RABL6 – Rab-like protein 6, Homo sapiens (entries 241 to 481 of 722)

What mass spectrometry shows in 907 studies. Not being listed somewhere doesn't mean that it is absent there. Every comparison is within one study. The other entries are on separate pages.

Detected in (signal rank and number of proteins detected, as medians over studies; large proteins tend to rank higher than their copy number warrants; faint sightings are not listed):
- SCC13 cells	rank 1900 of 4400 (1 study)
- ML-2 cells	rank 2200 of 5800 (1 study)
- OCI-AML2 cells	rank 2100 of 5200 (2 studies, 1700 to 2600)
- A549 cells	rank 2400 of 6500 (23 studies, middle half 2100 to 3000)
- PNT1A cells	rank 2200 of 5300 (1 study)
- bone marrow plasma cells	rank 2100 of 4900 (2 studies, 1700 to 2500)
- MAST109 cells	rank 2800 of 8700 (1 study)
- jejunal enteroids	rank 2400 of 6700 (1 study)
- MRC-5 cells	rank 2100 of 4700 (2 studies, 1700 to 2400)
- MIA PaCa-2 cells	rank 2300 of 6100 (8 studies, middle half 2100 to 2500)
- 1321N1 cells	rank 3100 of 11000 (1 study)
- SW480 cells	rank 2500 of 6900 (7 studies, 1900 to 4300)
- pancreatic cancer cells	rank 2500 of 7000 (2 studies, 1200 to 3900)
- H441 cells	rank 2700 of 7700 (2 studies, 2000 to 3300)
- C-28/I2 cells	rank 1900 of 3800 (1 study)
- SET-2 cells	rank 2300 of 5900 (1 study)
- colorectal tumor	rank 2400 of 6100 (3 studies, 1800 to 2500)
- SNU-423 cells	rank 2500 of 6600 (1 study)
- intermediate monocytes	rank 1900 of 4100 (1 study)
- KG-1a cells	rank 2300 of 6000 (1 study)
- nasal epithelium ALI culture	rank 2000 of 4300 (1 study)
- H1792 cells	rank 1600 of 2900 (1 study)
- skin fibroblasts	rank 2000 of 4400 (5 studies, 1700 to 2800)
- NT2-D1 cells	rank 2100 of 4800 (1 study)
- SKOV3-IP1 cells	rank 2400 of 6300 (1 study)
- SKM-1 cells	rank 2400 of 6000 (1 study)
- A549 cells (Homo sapiens with Influenza A virus)	rank 2600 of 7100 (4 studies, 2400 to 3600)
- LNCaP cells	rank 2400 of 6300 (5 studies, 620 to 3400)
- endothelial colony forming cells	rank 2800 of 8300 (1 study)
- HT-1080 cells	rank 2800 of 8200 (3 studies, 2600 to 3100)
- pancreatic duct-like organoids	rank 2200 of 5000 (2 studies, 1800 to 2500)
- iPSC-derived podocytes	rank 1800 of 3400 (1 study)
- cerebellum	rank 1900 of 3700 (5 studies, 1200 to 2600)
- AML cells	rank 2400 of 5800 (4 studies, 1400 to 3900)
- carotid atherosclerotic plaque	rank 2000 of 4400 (1 study)
- LGG275 astrocytoma cells	rank 2300 of 5300 (1 study)
- hTERT RPE-1 cells	rank 2700 of 7800 (2 studies, 2600 to 2800)
- CD8+ T cell clones	rank 1700 of 2800 (1 study)
- SK-OV-3 cells	rank 2200 of 4800 (3 studies, 230 to 2700)
- HCT116 cells	rank 2500 of 6400 (20 studies, middle half 2100 to 2800)
- leukemic stem/progenitor cells	rank 2800 of 7800 (1 study)
- esophagus	rank 2400 of 5800 (3 studies, 2300 to 2400)
- COR-L24 cells	rank 2900 of 8500 (1 study)
- memory T cells	rank 2300 of 5500 (1 study)
- OVCAR-3 cells	rank 2900 of 8700 (2 studies, 2100 to 3700)
- BT-549 cells	rank 2600 of 7000 (3 studies, 1400 to 3400)
- iPSC-derived cardiomyocyte differentiation culture	rank 2100 of 4400 (1 study)
- skull bone marrow	rank 2100 of 4300 (1 study)
- MOLT-4 cells	rank 2300 of 5600 (2 studies)
- bone marrow mesenchymal progenitor cells	rank 1800 of 3500 (1 study)
- breast	rank 2500 of 6600 (2 studies, 1900 to 3200)
- dermal fibroblasts	rank 2400 of 5800 (7 studies, 1800 to 2900)
- jejunal enterocytes	rank 2500 of 6200 (1 study)
- A549-ACE2 cells (Homo sapiens with Severe acute respiratory syndrome coronavirus 2)	rank 2400 of 5700 (3 studies, 1700 to 3400)
- EOL-1 cells	rank 2400 of 5900 (1 study)
- RS4;11 cells	rank 2400 of 5800 (1 study)
- MDA-MB-468 cells	rank 2600 of 6700 (3 studies, 1800 to 2700)
- melanoma tumor	rank 1700 of 2700 (1 study)
- MelJuSo cells	rank 2600 of 6700 (1 study)
- midbrain organoids	rank 2500 of 6300 (1 study)
- liver sinusoidal endothelial cells	rank 2600 of 6800 (1 study)
- LM2 cells	rank 2700 of 7400 (1 study)
- intestinal epithelial cell monolayers	rank 2400 of 5500 (1 study)
- cortical organoids	rank 2200 of 4800 (3 studies, 1800 to 2300)
- umbilical vein endothelial cells	rank 2500 of 5900 (3 studies, 1900 to 2700)
- A549-ACE2 cells	rank 2400 of 5700 (3 studies, 1700 to 3400)
- UMRC-2 cells	rank 1600 of 2400 (1 study)
- monocytes	rank 1900 of 3400 (2 studies, 1700 to 2100)
- PC-3 cells	rank 2700 of 7200 (6 studies, 1600 to 3800)
- LS180 cells	rank 3400 of 11000 (1 study)
- GAMG cells	rank 2700 of 7000 (2 studies)
- hippocampal graft (Homo sapiens with Mus musculus)	rank 2800 of 7600 (1 study)
- osteoblasts	rank 2700 of 7100 (1 study)
- mobilized peripheral blood CD34+ cells	rank 3000 of 8300 (1 study)
- NCI-H1975 cells	rank 2900 of 7900 (1 study)
- mature monocyte-derived dendritic cells	rank 2000 of 3800 (1 study)
- sensorimotor cortex	rank 1800 of 3200 (1 study)
- HBEC3-KT cells	rank 2200 of 4600 (1 study)
- nasal epithelium ALI culture (Homo sapiens with Severe acute respiratory syndrome coronavirus 2)	rank 2100 of 4300 (1 study)
- right atrium	rank 2400 of 5200 (1 study)
- lung microvascular endothelial cells	rank 2200 of 4600 (1 study)
- bone marrow mesenchymal stem cells	rank 2400 of 5500 (2 studies, 2400 to 2500)
- H4 cells	rank 2400 of 5100 (1 study)
- germinal vesicle oocytes	rank 2600 of 6000 (1 study)
- ovarian tumor	rank 2800 of 7300 (3 studies, 1900 to 2900)
- HFF-1 cells	rank 2800 of 7200 (2 studies, 2600 to 3000)
- enteroids	rank 2600 of 6300 (1 study)
- ARPE-19 cells	rank 2700 of 6600 (2 studies, 2300 to 3100)
- SK-N-SH cells (Homo sapiens with Severe acute respiratory syndrome coronavirus 2)	rank 2300 of 4600 (1 study)
- middle temporal gyrus	rank 1900 of 3200 (1 study)
- valve interstitial cells	rank 2900 of 7600 (1 study)
- cancer-associated fibroblasts	rank 2700 of 6700 (2 studies, 2500 to 2900)
- neuroblastoma cells	rank 2100 of 3800 (1 study)
- U-87 MG cells	rank 3000 of 7900 (2 studies, 2500 to 3400)
- PLB-985 cells	rank 2600 of 5900 (1 study)
- mature monocyte-derived dendritic cells (Homo sapiens with human herpesvirus 1)	rank 2100 of 3800 (1 study)
- skin	rank 2400 of 5200 (3 studies, 1800 to 2900)
- hESC-derived organoids	rank 2800 of 7200 (1 study)
- iPSC-derived microglia	rank 2700 of 6700 (2 studies, 2100 to 3400)
- SNU-387 cells	rank 2700 of 6300 (2 studies, 2600 to 2800)
- THP-1 cells (Homo sapiens with Mycobacterium marinum)	rank 1900 of 3100 (1 study)
- SW480 and SW620 cells	rank 2000 of 3700 (1 study)
- pericytes (Homo sapiens with Severe acute respiratory syndrome coronavirus 2)	rank 2700 of 6500 (1 study)
- AC16 cells	rank 2700 of 6500 (2 studies, 2200 to 3200)
- metastatic pancreatic ductal adenocarcinoma tumor	rank 2800 of 7000 (1 study)
- blood	rank 2000 of 3400 (1 study)
- Purkinje cells	rank 2000 of 3400 (1 study)
- brain endothelial cells	rank 3100 of 8500 (1 study)
- trophectoderm-like cells	rank 3200 of 8600 (1 study)
- U2OS cells	rank 2900 of 7000 (10 studies, middle half 2500 to 3200)
- A549 cells (Homo sapiens with Influenza B virus)	rank 2500 of 5300 (1 study)
- HCT-15 cells	rank 2600 of 5900 (2 studies, 1800 to 3400)
- DLD-1 cells	rank 2300 of 4600 (7 studies, 1300 to 3100)
- adipose tissue mast cells	rank 1900 of 3000 (1 study)
- lung endothelial cells	rank 3200 of 8500 (1 study)
- Calu-3 cells (Homo sapiens with Severe acute respiratory syndrome coronavirus 2)	rank 2900 of 7400 (4 studies, 2400 to 4000)
- GP2d cells	rank 2700 of 6200 (1 study)
- CD8+ CAR-T cells	rank 2700 of 6400 (1 study)
- kidney endothelial cells	rank 3200 of 8500 (1 study)
- AML blasts	rank 2600 of 5800 (2 studies, 2000 to 3200)
- jejunal mucosa	rank 2800 of 6400 (1 study)
- aortic endothelial cells	rank 2700 of 6100 (2 studies, 2400 to 3000)
- organotypic epidermis	rank 2800 of 6700 (1 study)
- monocyte-derived macrophages	rank 2600 of 5800 (5 studies, 2400 to 2900)
- H1299 cells	rank 3000 of 7500 (2 studies, 2700 to 3300)
- A549 cells (Homo sapiens with Severe acute respiratory syndrome coronavirus 2)	rank 2700 of 6000 (2 studies, 2400 to 2900)
- podocytes	rank 1900 of 2900 (1 study)
- neural stem cell spheroids	rank 1800 of 2600 (1 study)
- TT cells	rank 3100 of 8100 (1 study)
- liver metastasis	rank 2900 of 7000 (1 study)
- naive T cells	rank 2600 of 5400 (1 study)
- U1 cells (Homo sapiens with Human immunodeficiency virus 1)	rank 2800 of 6400 (1 study)
- KM12L4a cells	rank 2600 of 5600 (1 study)
- low-density neutrophils	rank 2000 of 3200 (1 study)
- microglia	rank 3000 of 7200 (1 study)
- KG-1 cells	rank 2700 of 6000 (1 study)
- JeKo-1 cells	rank 2600 of 5500 (1 study)
- HFFF-TERT fibroblasts (Homo sapiens with human cytomegalovirus)	rank 2700 of 5800 (1 study)
- fibroblasts	rank 2700 of 6000 (4 studies, 2200 to 4000)
- Burkitt lymphoma tumor	rank 2400 of 4900 (1 study)
- PC-3 and PC-3M cells	rank 1800 of 2600 (1 study)
- SCC61 cells	rank 2000 of 3300 (1 study)
- SUM159PT cells	rank 2600 of 5600 (5 studies, 2600 to 3000)
- low-grade serous ovarian cancer cells	rank 2000 of 3400 (1 study)
- SIG-M5 cells	rank 2700 of 5800 (1 study)
- blood outgrowth endothelial cells	rank 3200 of 8300 (1 study)
- skin mast cells	rank 1900 of 2900 (1 study)
- NBL-S cells	rank 2200 of 3900 (1 study)
- RPTEC/TERT1 cells	rank 2000 of 3300 (2 studies, 1700 to 2400)
- pericytes (Homo sapiens with Human immunodeficiency virus 1 with Severe acute respiratory syndrome coronavirus 2)	rank 2900 of 6500 (1 study)
- LM3 cells	rank 2600 of 5300 (1 study)
- giant cell tumor of bone cells	rank 3000 of 7000 (1 study)
- 92-1 cells	rank 1900 of 2900 (1 study)
- skull	rank 2500 of 5100 (1 study)
- LS1034 cells	rank 3200 of 7900 (1 study)
- Huh7 cells	rank 3100 of 7500 (8 studies, middle half 2600 to 3700)
- SD-1 cells	rank 2700 of 5700 (1 study)
- left ventricle	rank 2800 of 6200 (3 studies, 2800 to 3200)
- monocyte-derived mature dendritic cells	rank 2200 of 3900 (1 study)
- skin organoid epidermis	rank 3000 of 7100 (1 study)
- mature monocyte-derived dendritic cells (Homo sapiens with human herpesvirus 2)	rank 2200 of 3800 (1 study)
- dorsolateral prefrontal cortex	rank 1900 of 2800 (1 study)
- SK-N-BE(2) cells (Homo sapiens with Human alphaherpesvirus 3)	rank 2700 of 5600 (1 study)
- OCI-AML5 cells	rank 2800 of 5900 (1 study)
- BLM cells	rank 3200 of 7700 (1 study)
- 293T cells	rank 3200 of 7600 (1 study)
- U937 cells	rank 2800 of 5800 (5 studies, 1600 to 3300)
- pericytes	rank 2900 of 6500 (1 study)
- WM239A cells	rank 3100 of 7200 (1 study)
- liver endothelial cells	rank 3300 of 8400 (1 study)
- pheochromocytoma cells	rank 2200 of 3600 (1 study)
- skin tumor	rank 2900 of 6500 (1 study)
- CD8+ T cells	rank 2000 of 2900 (1 study)
- OECM-1 cells	rank 3000 of 6700 (1 study)
- CD4+CCR6+ T cells	rank 2600 of 5000 (1 study)
- cardiac endothelial cells	rank 3400 of 8400 (1 study)
- PeTa cells	rank 2200 of 3700 (1 study)
- 293T cells (Homo sapiens with Severe acute respiratory syndrome coronavirus 2)	rank 3200 of 7600 (1 study)
- mesenchymal stem cells	rank 2700 of 5400 (2 studies, 2100 to 3300)
- OVCAR-8 cells	rank 2900 of 6300 (2 studies, 2800 to 3100)
- SW1990 cells	rank 3100 of 7000 (1 study)
- NB4 cells	rank 2600 of 4900 (2 studies, 2400 to 2800)
- HEL cells	rank 2700 of 5500 (1 study)
- rectal cancer	rank 2300 of 4000 (1 study)
- monocyte-derived mature dendritic cells (Homo sapiens with Human alphaherpesvirus 1)	rank 2300 of 3900 (1 study)
- keratinocytes	rank 2400 of 4200 (4 studies, 1400 to 2600)
- THP-1 macrophages (Homo sapiens with Vaccinia virus)	rank 3200 of 7200 (1 study)
- sperm	rank 3100 of 6800 (2 studies, 2700 to 3400)
- OCI-AML3 cells	rank 2500 of 4300 (3 studies, 1900 to 2500)
- CD4+ T cells	rank 3300 of 7700 (2 studies, 1500 to 5100)
- pancreatic stroma	rank 2700 of 5300 (1 study)
- JJN-3 cells	rank 3400 of 8400 (1 study)
- IMR-32 cells	rank 2100 of 3200 (1 study)
- MDA-MB-231 cells	rank 2900 of 5900 (18 studies, middle half 2500 to 3200)
- Ramos cells	rank 2800 of 5500 (4 studies, 2600 to 4300)
- bladder cancer cell lines	rank 2600 of 4900 (1 study)
- SK-MEL-147 cells	rank 3400 of 8000 (1 study)
- AGS cells	rank 2700 of 5300 (3 studies, 1400 to 3100)
- liver	rank 3100 of 6500 (4 studies, 2000 to 4500)
- stem cell-derived cerebral organoids	rank 2800 of 5600 (1 study)
- UT-7 cells	rank 2900 of 5900 (1 study)
- embryonic stem cells	rank 3200 of 7200 (5 studies, 2100 to 3800)
- brain organoids (Homo sapiens with Oropouche virus)	rank 2800 of 5200 (1 study)
- oral squamous cell carcinoma	rank 2600 of 4600 (1 study)
- glioblastoma tumor	rank 2100 of 3100 (1 study)
- heart left ventricle	rank 3200 of 6800 (2 studies, 3000 to 3300)
- CD3+ T cells	rank 2100 of 3100 (1 study)
- OE33 cells	rank 2800 of 5500 (1 study)
- MDA-MB-415 cells	rank 2400 of 4000 (1 study)
- occipital cortex	rank 2400 of 3800 (1 study)
- KM12C cells	rank 3200 of 6800 (1 study)
- NLF cells	rank 2300 of 3600 (1 study)
- olfactory mucosa	rank 2200 of 3300 (1 study)
- low-grade serous ovarian carcinoma cell lines	rank 2900 of 5500 (1 study)
- NCI-H1568 cells	rank 3300 of 7200 (1 study)
- ALL-SIL cells	rank 2200 of 3300 (1 study)
- bronchial epithelial cells	rank 2900 of 5500 (1 study)
- A375 cells	rank 3100 of 6200 (10 studies, middle half 2900 to 3300)
- SiHa cells (Homo sapiens with Human papillomavirus type 16)	rank 2500 of 3900 (1 study)
- NCI-H2030 cells	rank 3100 of 6200 (1 study)
- iPS cells	rank 2600 of 4300 (3 studies, 2200 to 2900)
- gastric cancer cell lines	rank 3400 of 7500 (1 study)
- hepatic stellate cells	rank 3100 of 6400 (1 study)
- telencephalic organoids	rank 3000 of 5900 (1 study)
- KM12SM cells	rank 3200 of 6700 (1 study)
- brain microvascular endothelial cells	rank 2800 of 5100 (4 studies, 2400 to 3100)
- iPSC-derived dopaminergic neurons	rank 3700 of 8800 (1 study)
- monocyte-derived mature dendritic cells (Homo sapiens with Human alphaherpesvirus 2)	rank 2500 of 3900 (1 study)
- N/TERT keratinocytes	rank 2700 of 4700 (1 study)
- coronary artery smooth muscle cells	rank 2500 of 4000 (1 study)
- HFFF2 cells	rank 3300 of 6700 (1 study)
- SK-MEL-2 cells	rank 3200 of 6600 (1 study)
- double-positive cells	rank 3000 of 5800 (1 study)
- meibomian gland carcinoma cells	rank 2500 of 3800 (1 study)
- imBMEP-A cells	rank 2400 of 3500 (1 study)
- tumor	rank 3200 of 6200 (1 study)
- fibroblasts (Homo sapiens with human cytomegalovirus)	rank 3300 of 6600 (1 study)
- induced regulatory T cells	rank 2400 of 3500 (1 study)
- endothelial cells	rank 2700 of 4300 (1 study)
- T2 cells	rank 2800 of 4700 (1 study)
- iPSC-derived myoblasts	rank 3100 of 5700 (1 study)